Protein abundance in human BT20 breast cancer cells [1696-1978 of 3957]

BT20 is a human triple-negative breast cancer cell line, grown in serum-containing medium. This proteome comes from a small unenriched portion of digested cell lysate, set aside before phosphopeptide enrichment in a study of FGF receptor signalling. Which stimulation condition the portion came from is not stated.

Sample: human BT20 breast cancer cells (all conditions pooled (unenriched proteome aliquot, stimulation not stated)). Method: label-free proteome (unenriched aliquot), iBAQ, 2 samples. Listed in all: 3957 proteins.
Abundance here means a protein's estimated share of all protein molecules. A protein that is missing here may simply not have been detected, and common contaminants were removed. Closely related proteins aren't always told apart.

1696. MGST3 (Glutathione S-transferase 3, mitochondrial) — 50 ppm
1697. SRPRA (Signal recognition particle receptor subunit alpha) — 50 ppm
1698. RBM12 (RNA-binding protein 12) — 50 ppm
1699. TCERG1 (Transcription elongation regulator 1) — 50 ppm
1700. COASY (Bifunctional coenzyme A synthase) — 49 ppm
1701. LRPAP1 (Alpha-2-macroglobulin receptor-associated protein) — 49 ppm
1702. JUP (Junction plakoglobin) — 49 ppm
1703. TPR (Nucleoprotein TPR) — 49 ppm
1704. MRPS27 (Small ribosomal subunit protein mS27) — 49 ppm
1705. EXOSC4 (Exosome complex component RRP41) — 49 ppm
1706. COQ6 (Ubiquinone biosynthesis monooxygenase COQ6, mitochondrial) — 49 ppm
1707. ELMO3 (Engulfment and cell motility protein 3) — 49 ppm
1708. TIGD1 (Tigger transposable element-derived protein 1) — 49 ppm
1709. DCUN1D5 (DCN1-like protein 5) — 49 ppm
1710. GALNT3 (Polypeptide N-acetylgalactosaminyltransferase 3) — 49 ppm
1711. C2orf49 (Ashwin) — 49 ppm
1712. NLN (Neurolysin, mitochondrial) — 49 ppm
1713. ATP6V1F (V-type proton ATPase subunit F) — 49 ppm
1714. EIF4E2 (Eukaryotic translation initiation factor 4E type 2) — 48 ppm
1715. IGF2BP1 (Insulin-like growth factor 2 mRNA-binding protein 1) — 48 ppm
1716. SRRT (Serrate RNA effector molecule homolog) — 48 ppm
1717. NNMT (Nicotinamide N-methyltransferase) — 48 ppm
1718. ADISSP (Adipose-secreted signaling protein) — 48 ppm
1719. RNF114 (E3 ubiquitin-protein ligase RNF114) — 48 ppm
1720. EPS15L1 (Epidermal growth factor receptor substrate 15-like 1) — 48 ppm
1721. BDH1 (D-beta-hydroxybutyrate dehydrogenase, mitochondrial) — 48 ppm
1722. KGD4 (Alpha-ketoglutarate dehydrogenase component 4) — 48 ppm
1723. NUCB1 (Nucleobindin-1) — 48 ppm
1724. GALNT2 (Polypeptide N-acetylgalactosaminyltransferase 2) — 48 ppm
1725. OCIAD2 (OCIA domain-containing protein 2) — 48 ppm
1726. L1RE1 (LINE-1 retrotransposable element ORF1 protein) — 48 ppm
1727. ILKAP (Integrin-linked kinase-associated serine/threonine phosphatase 2C) — 48 ppm
1728. IVD (Isovaleryl-CoA dehydrogenase, mitochondrial) — 48 ppm
1729. MRPS9 (Small ribosomal subunit protein uS9m) — 48 ppm
1730. CDK2 (Cyclin-dependent kinase 2) — 47 ppm
1731. TPP1 (Tripeptidyl-peptidase 1) — 47 ppm
1732. JPT2 (Jupiter microtubule associated homolog 2) — 47 ppm
1733. UBE2T (Ubiquitin-conjugating enzyme E2 T) — 47 ppm
1734. ACTR1B (Beta-centractin) — 47 ppm
1735. PMPCB (Mitochondrial-processing peptidase subunit beta) — 47 ppm
1736. BCAT2 (Branched-chain-amino-acid aminotransferase, mitochondrial) — 47 ppm
1737. RBM47 (RNA-binding protein 47) — 47 ppm
1738. SDHC (Succinate dehydrogenase cytochrome b560 subunit, mitochondrial) — 47 ppm
1739. OGFR (Opioid growth factor receptor) — 47 ppm
1740. YTHDF1 (YTH domain-containing family protein 1) — 47 ppm
1741. MRPL24 (Large ribosomal subunit protein uL24m) — 47 ppm
1742. NDUFS2 (NADH dehydrogenase [ubiquinone] iron-sulfur protein 2, mitochondrial) — 47 ppm
1743. GTF3C5 (General transcription factor 3C polypeptide 5) — 47 ppm
1744. MRPL13 (Large ribosomal subunit protein uL13m) — 47 ppm
1745. SMC4 (Structural maintenance of chromosomes protein 4) — 47 ppm
1746. UBE2E1/UBE2E2/UBE2E3 (Ubiquitin-conjugating enzyme E2 E1) — 46 ppm
1747. ATP6V1H (V-type proton ATPase subunit H) — 46 ppm
1748. SH3GLB2 (Endophilin-B2) — 46 ppm
1749. NPLOC4 (Nuclear protein localization protein 4 homolog) — 46 ppm
1750. HDHD3 (Haloacid dehalogenase-like hydrolase domain-containing protein 3) — 46 ppm
1751. CHMP3 (Charged multivesicular body protein 3) — 46 ppm
1752. CMC1 (COX assembly mitochondrial protein homolog) — 46 ppm
1753. MTDH (Protein LYRIC) — 46 ppm
1754. RBBP9 (Serine hydrolase RBBP9) — 46 ppm
1755. LANCL1 (Glutathione S-transferase LANCL1) — 46 ppm
1756. TRAPPC2L (Trafficking protein particle complex subunit 2-like protein) — 46 ppm
1757. MRPS35 (Small ribosomal subunit protein mS35) — 46 ppm
1758. DHRS7 (Dehydrogenase/reductase SDR family member 7) — 46 ppm
1759. MRPS31 (Small ribosomal subunit protein mS31) — 46 ppm
1760. TMEM70 (Transmembrane protein 70, mitochondrial) — 46 ppm
1761. AFG3L2 (Mitochondrial inner membrane m-AAA protease component AFG3L2) — 46 ppm
1762. EMC10 (ER membrane protein complex subunit 10) — 46 ppm
1763. JAGN1 (Protein jagunal homolog 1) — 46 ppm
1764. HIKESHI (Protein Hikeshi) — 46 ppm
1765. PPP3R1 (Calcineurin subunit B type 1) — 46 ppm
1766. STAT6 (Signal transducer and activator of transcription 6) — 45 ppm
1767. MZT2A/MZT2B (Mitotic-spindle organizing protein 2A) — 45 ppm
1768. TBCE (Tubulin-specific chaperone E) — 45 ppm
1769. CARM1 (Histone-arginine methyltransferase CARM1) — 45 ppm
1770. DNAJC10 (DnaJ homolog subfamily C member 10) — 45 ppm
1771. DNAJC7 (DnaJ homolog subfamily C member 7) — 45 ppm
1772. CALB2 (Calretinin) — 45 ppm
1773. SRSF9 (Serine/arginine-rich splicing factor 9) — 45 ppm
1774. CASP6 (Caspase-6) — 45 ppm
1775. USP7 (Ubiquitin carboxyl-terminal hydrolase 7) — 45 ppm
1776. GNG10 (Guanine nucleotide-binding protein G(I)/G(S)/G(O) subunit gamma-10) — 45 ppm
1777. DDI2 (Protein DDI1 homolog 2) — 45 ppm
1778. SEPTIN8 (Septin-8) — 44 ppm
1779. RIC8A (Chaperone Ric-8A) — 44 ppm
1780. NMRAL1 (NmrA-like family domain-containing protein 1) — 44 ppm
1781. DHRS4/DHRS4L2 (Dehydrogenase/reductase SDR family member 4) — 44 ppm
1782. RBM14 (RNA-binding protein 14) — 44 ppm
1783. SNTB2 (Beta-2-syntrophin) — 44 ppm
1784. UBA5 (Ubiquitin-like modifier-activating enzyme 5) — 44 ppm
1785. PRPSAP1 (Phosphoribosyl pyrophosphate synthase-associated protein 1) — 44 ppm
1786. MRPL21 (Large ribosomal subunit protein bL21m) — 44 ppm
1787. NDUFV2 (NADH dehydrogenase [ubiquinone] flavoprotein 2, mitochondrial) — 44 ppm
1788. FAM50A (Protein FAM50A) — 44 ppm
1789. STIM1 (Stromal interaction molecule 1) — 44 ppm
1790. RPA2 (Replication protein A 32 kDa subunit) — 44 ppm
1791. ARPIN/AP3S2 (Arpin) — 44 ppm
1792. HMBS (Porphobilinogen deaminase) — 44 ppm
1793. P4HA1 (Prolyl 4-hydroxylase subunit alpha-1) — 44 ppm
1794. NDUFV1 (NADH dehydrogenase [ubiquinone] flavoprotein 1, mitochondrial) — 44 ppm
1795. ADAR (Double-stranded RNA-specific adenosine deaminase) — 44 ppm
1796. LRRFIP1 (Leucine-rich repeat flightless-interacting protein 1) — 44 ppm
1797. MRPL43 (Large ribosomal subunit protein mL43) — 44 ppm
1798. YBX1 (Y-box-binding protein 1) — 44 ppm
1799. CD46 (Membrane cofactor protein) — 43 ppm
1800. RTN2 (Reticulon-2) — 43 ppm
1801. SAR1B (Small COPII coat GTPase SAR1B) — 43 ppm
1802. CELF1 (CUGBP Elav-like family member 1) — 43 ppm
1803. CYP4F11 (Cytochrome P450 4F11) — 43 ppm
1804. TRA2B (Transformer-2 protein homolog beta) — 43 ppm
1805. ALG2 (Alpha-1,3/1,6-mannosyltransferase ALG2) — 43 ppm
1806. PLOD3 (Multifunctional procollagen lysine hydroxylase and glycosyltransferase LH3) — 43 ppm
1807. OXA1L (Mitochondrial inner membrane protein OXA1L) — 42 ppm
1808. CISD2 (CDGSH iron-sulfur domain-containing protein 2) — 42 ppm
1809. NCBP1 (Nuclear cap-binding protein subunit 1) — 42 ppm
1810. NDUFB3 (NADH dehydrogenase [ubiquinone] 1 beta subcomplex subunit 3) — 42 ppm
1811. ACP2 (Lysosomal acid phosphatase) — 42 ppm
1812. AKT1S1 (Proline-rich AKT1 substrate 1) — 42 ppm
1813. RRAS2 (Ras-related protein R-Ras2) — 42 ppm
1814. MRPL27 (Large ribosomal subunit protein bL27m) — 42 ppm
1815. CAVIN1 (Caveolae-associated protein 1) — 42 ppm
1816. SDC1 (Syndecan-1) — 42 ppm
1817. ACSS2 (Acetyl-coenzyme A synthetase, cytoplasmic) — 42 ppm
1818. PPP1CB (Serine/threonine-protein phosphatase PP1-beta catalytic subunit) — 42 ppm
1819. TIA1 (Cytotoxic granule associated RNA binding protein TIA1) — 42 ppm
1820. PTPN11 (Tyrosine-protein phosphatase non-receptor type 11) — 42 ppm
1821. BABAM2 (BRISC and BRCA1-A complex member 2) — 42 ppm
1822. ATP6V0D1 (V-type proton ATPase subunit d 1) — 42 ppm
1823. ATP6V1C1 (V-type proton ATPase subunit C 1) — 42 ppm
1824. TICAM2/TMED7 (TIR domain-containing adapter molecule 2) — 42 ppm
1825. PELP1 (Proline-, glutamic acid- and leucine-rich protein 1) — 42 ppm
1826. TPP2 (Tripeptidyl-peptidase 2) — 42 ppm
1827. ERLIN1 (Erlin-1) — 42 ppm
1828. GLG1 (Golgi apparatus protein 1) — 42 ppm
1829. CSTF1 (Cleavage stimulation factor subunit 1) — 42 ppm
1830. AK1 (Adenylate kinase isoenzyme 1) — 42 ppm
1831. UBAC2 (Ubiquitin-associated domain-containing protein 2) — 41 ppm
1832. MPST (3-mercaptopyruvate sulfurtransferase) — 41 ppm
1833. EWSR1 (RNA-binding protein EWS) — 41 ppm
1834. TOR1AIP2 (Torsin-1A-interacting protein 2) — 41 ppm
1835. CDC73 (Parafibromin) — 41 ppm
1836. KPNA4 (Importin subunit alpha-3) — 41 ppm
1837. SEPTIN10 (Septin-10) — 41 ppm
1838. MRPL11 (Large ribosomal subunit protein uL11m) — 41 ppm
1839. ACOT9 (Acyl-coenzyme A thioesterase 9, mitochondrial) — 41 ppm
1840. HLA-A (HLA class I histocompatibility antigen, A alpha chain) — 41 ppm
1841. SLC67A1 (Solute carrier family 67 member A1) — 41 ppm
1842. FBL (rRNA 2'-O-methyltransferase fibrillarin) — 41 ppm
1843. EMC4 (ER membrane protein complex subunit 4) — 41 ppm
1844. CHID1 (Chitinase domain-containing protein 1) — 41 ppm
1845. AGTRAP (Type-1 angiotensin II receptor-associated protein) — 41 ppm
1846. METTL26 (Methyltransferase-like 26) — 40 ppm
1847. RAB23 (Ras-related protein Rab-23) — 40 ppm
1848. RFC5 (Replication factor C subunit 5) — 40 ppm
1849. ARMC10 (Armadillo repeat-containing protein 10) — 40 ppm
1850. NCAPD2 (Condensin complex subunit 1) — 40 ppm
1851. PLOD1 (Procollagen-lysine,2-oxoglutarate 5-dioxygenase 1) — 40 ppm
1852. SMARCC2 (SWI/SNF complex subunit SMARCC2) — 40 ppm
1853. FAF1 (FAS-associated factor 1) — 40 ppm
1854. PEX14 (Peroxisomal membrane protein PEX14) — 40 ppm
1855. TMA7 (Translation machinery-associated protein 7) — 40 ppm
1856. PRPF31 (U4/U6 small nuclear ribonucleoprotein Prp31) — 40 ppm
1857. SUPT16H (FACT complex subunit SPT16) — 39 ppm
1858. NIT1 (Deaminated glutathione amidase) — 39 ppm
1859. SNAP29 (Synaptosomal-associated protein 29) — 39 ppm
1860. MRPL39 (Large ribosomal subunit protein mL39) — 39 ppm
1861. ATXN7L3 (Ataxin-7-like protein 3) — 39 ppm
1862. CROCC (Rootletin) — 39 ppm
1863. LUC7L3 (Luc7-like protein 3) — 39 ppm
1864. GOLGA2 (Golgin subfamily A member 2) — 39 ppm
1865. STRN (Striatin) — 39 ppm
1866. PRPSAP2 (Phosphoribosyl pyrophosphate synthase-associated protein 2) — 39 ppm
1867. MRPL33 (Large ribosomal subunit protein bL33m) — 39 ppm
1868. ACBD5 (Acyl-CoA-binding domain-containing protein 5) — 39 ppm
1869. CNPY2 (Protein canopy homolog 2) — 39 ppm
1870. RRM1 (Ribonucleoside-diphosphate reductase large subunit) — 39 ppm
1871. CHMP5 (Charged multivesicular body protein 5) — 39 ppm
1872. ARHGAP35 (Rho GTPase-activating protein 35) — 39 ppm
1873. UROD (Uroporphyrinogen decarboxylase) — 39 ppm
1874. SLC25A4 (ADP/ATP translocase 1) — 39 ppm
1875. MYBBP1A (Myb-binding protein 1A) — 39 ppm
1876. NUP54 (Nucleoporin p54) — 38 ppm
1877. LRRC41 (Leucine-rich repeat-containing protein 41) — 38 ppm
1878. ZC3H15 (Zinc finger CCCH domain-containing protein 15) — 38 ppm
1879. SSU72 (RNA polymerase II subunit A C-terminal domain phosphatase SSU72) — 38 ppm
1880. TMEM214 (Transmembrane protein 214) — 38 ppm
1881. UBLCP1 (Ubiquitin-like domain-containing CTD phosphatase 1) — 38 ppm
1882. MRPL3 (Large ribosomal subunit protein uL3m) — 38 ppm
1883. NDUFB9 (NADH dehydrogenase [ubiquinone] 1 beta subcomplex subunit 9) — 38 ppm
1884. THOP1 (Thimet oligopeptidase) — 38 ppm
1885. PPP6C (Serine/threonine-protein phosphatase 6 catalytic subunit) — 38 ppm
1886. NRDC (Nardilysin) — 38 ppm
1887. MYO6 (Unconventional myosin-VI) — 38 ppm
1888. ANKRD13A (Ankyrin repeat domain-containing protein 13A) — 38 ppm
1889. GPR107 (Protein GPR107) — 38 ppm
1890. DNAAF5 (Dynein axonemal assembly factor 5) — 38 ppm
1891. CUL5 (Cullin-5) — 38 ppm
1892. TBRG4 (FAST kinase domain-containing protein 4) — 37 ppm
1893. PVR (Poliovirus receptor) — 37 ppm
1894. MCU (Calcium uniporter protein, mitochondrial) — 37 ppm
1895. ATXN3 (Ataxin-3) — 37 ppm
1896. CPSF3 (Cleavage and polyadenylation specificity factor subunit 3) — 37 ppm
1897. TFCP2 (Alpha-globin transcription factor CP2) — 37 ppm
1898. IGFBP5 (Insulin-like growth factor-binding protein 5) — 37 ppm
1899. EIF3J (Eukaryotic translation initiation factor 3 subunit J) — 37 ppm
1900. ATXN10 (Ataxin-10) — 37 ppm
1901. PRCP (Lysosomal Pro-X carboxypeptidase) — 37 ppm
1902. ARMT1 (Damage-control phosphatase ARMT1) — 37 ppm
1903. MRPL17 (Large ribosomal subunit protein bL17m) — 37 ppm
1904. MYLK (Myosin light chain kinase, smooth muscle) — 37 ppm
1905. ARFIP2 (Arfaptin-2) — 37 ppm
1906. AMPD2 (AMP deaminase 2) — 37 ppm
1907. CRYM (Ketimine reductase mu-crystallin) — 37 ppm
1908. CARD9 (Caspase recruitment domain-containing protein 9) — 37 ppm
1909. NMI (N-myc-interactor) — 36 ppm
1910. ENY2 (Transcription and mRNA export factor ENY2) — 36 ppm
1911. GUK1 (Guanylate kinase) — 36 ppm
1912. PLBD1 (Phospholipase B-like 1) — 36 ppm
1913. TOM1L1 (TOM1-like protein 1) — 36 ppm
1914. HSD17B8 ((3R)-3-hydroxyacyl-CoA dehydrogenase) — 36 ppm
1915. DAP3 (Small ribosomal subunit protein mS29) — 36 ppm
1916. CHD4 (Chromodomain-helicase-DNA-binding protein 4) — 36 ppm
1917. NHLRC3 (NHL repeat-containing protein 3) — 36 ppm
1918. PHF6 (PHD finger protein 6) — 36 ppm
1919. ATG4B (Cysteine protease ATG4B) — 36 ppm
1920. NUBP2 (Cytosolic Fe-S cluster assembly factor NUBP2) — 36 ppm
1921. DNASE2 (Deoxyribonuclease-2-alpha) — 35 ppm
1922. CAPG (Macrophage-capping protein) — 35 ppm
1923. CBR4 (3-oxoacyl-[acyl-carrier-protein] reductase) — 35 ppm
1924. MRPL49 (Large ribosomal subunit protein mL49) — 35 ppm
1925. KYAT3 (Kynurenine--oxoglutarate transaminase 3) — 35 ppm
1926. PPP2R2A (Serine/threonine-protein phosphatase 2A 55 kDa regulatory subunit B alpha isoform) — 35 ppm
1927. PTDSS1 (Phosphatidylserine synthase 1) — 35 ppm
1928. DSP (Desmoplakin) — 35 ppm
1929. PPP1R16A (Protein phosphatase 1 regulatory subunit 16A) — 35 ppm
1930. ATP6V1G1 (V-type proton ATPase subunit G 1) — 35 ppm
1931. IDE (Insulin-degrading enzyme) — 34 ppm
1932. HERC4 (Probable E3 ubiquitin-protein ligase HERC4) — 34 ppm
1933. ASL (Argininosuccinate lyase) — 34 ppm
1934. PSMG3 (Proteasome assembly chaperone 3) — 34 ppm
1935. TRIM33 (E3 ubiquitin-protein ligase TRIM33) — 34 ppm
1936. TMEM126A (Transmembrane protein 126A) — 34 ppm
1937. SNRNP40 (U5 small nuclear ribonucleoprotein 40 kDa protein) — 34 ppm
1938. PDLIM7 (PDZ and LIM domain protein 7) — 34 ppm
1939. STAMBP (STAM-binding protein) — 34 ppm
1940. HNRNPH2 (Heterogeneous nuclear ribonucleoprotein H2) — 34 ppm
1941. PSMG2 (Proteasome assembly chaperone 2) — 34 ppm
1942. CDIPT (CDP-diacylglycerol--inositol 3-phosphatidyltransferase) — 34 ppm
1943. PPP2R5C (Serine/threonine-protein phosphatase 2A 56 kDa regulatory subunit gamma isoform) — 34 ppm
1944. RRBP1 (Ribosome-binding protein 1) — 34 ppm
1945. UBQLN2 (Ubiquilin-2) — 34 ppm
1946. CLPX (ATP-dependent clpX-like chaperone, mitochondrial) — 34 ppm
1947. ACSF3 (Malonate--CoA ligase ACSF3, mitochondrial) — 34 ppm
1948. TPBG (Trophoblast glycoprotein) — 34 ppm
1949. ARFGAP2 (ADP-ribosylation factor GTPase-activating protein 2) — 34 ppm
1950. DDX21 (Nucleolar RNA helicase 2) — 34 ppm
1951. LSS (Lanosterol synthase) — 34 ppm
1952. OSBPL9 (Oxysterol-binding protein-related protein 9) — 34 ppm
1953. PRPF38B (Pre-mRNA-splicing factor 38B) — 34 ppm
1954. GSTZ1 (maleylacetoacetate isomerase) — 33 ppm
1955. RAB12 (Ras-related protein Rab-12) — 33 ppm
1956. RAB3D (Ras-related protein Rab-3D) — 33 ppm
1957. GRWD1 (Glutamate-rich WD repeat-containing protein 1) — 33 ppm
1958. DFFA (DNA fragmentation factor subunit alpha) — 33 ppm
1959. PDPR (Pyruvate dehydrogenase phosphatase regulatory subunit, mitochondrial) — 33 ppm
1960. TSEN34 (tRNA-splicing endonuclease subunit Sen34) — 33 ppm
1961. CPA4 (Carboxypeptidase A4) — 33 ppm
1962. LHPP (Phospholysine phosphohistidine inorganic pyrophosphate phosphatase) — 33 ppm
1963. PSME3IP1 (PSME3-interacting protein) — 33 ppm
1964. NME3 (Nucleoside diphosphate kinase 3) — 33 ppm
1965. DHX38 (Pre-mRNA-splicing factor ATP-dependent RNA helicase PRP16) — 33 ppm
1966. ZPR1 (Zinc finger protein ZPR1) — 33 ppm
1967. HDHD5 (Haloacid dehalogenase-like hydrolase domain-containing 5) — 33 ppm
1968. NEBL (Nebulette) — 33 ppm
1969. TIAL1 (Nucleolysin TIAR) — 33 ppm
1970. AACS (Acetoacetyl-CoA synthetase) — 33 ppm
1971. SHC1 (SHC-transforming protein 1) — 33 ppm
1972. SIN3A (Paired amphipathic helix protein Sin3a) — 33 ppm
1973. MRPL1 (Large ribosomal subunit protein uL1m) — 33 ppm
1974. GNA11/GNA14 (Guanine nucleotide-binding protein subunit alpha-11) — 33 ppm
1975. ALDOC (Fructose-bisphosphate aldolase C) — 33 ppm
1976. LZTFL1 (Leucine zipper transcription factor-like protein 1) — 33 ppm
1977. CDV3 (Protein CDV3 homolog) — 33 ppm
1978. GADD45GIP1 (Large ribosomal subunit protein mL64) — 33 ppm